mutY, Adenine DNA glycosylase, Staphylococcus aureus

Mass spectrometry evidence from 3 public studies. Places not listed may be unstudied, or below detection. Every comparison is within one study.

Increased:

  cefazolin (16 µg/mL) vs untreated — Staphylococcus aureus USA300 JE2 cultures in BHI broth — 5.2x (n=3)

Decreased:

  6 µM L15 (5 h) vs DMSO — Staphylococcus aureus USA300 Lac (JE2) cells — 3.4x (n=4)
  16 h vs 3 h of growth — cells of Staphylococcus aureus USA300 LAC grown in TSB — 2.1x (n=4)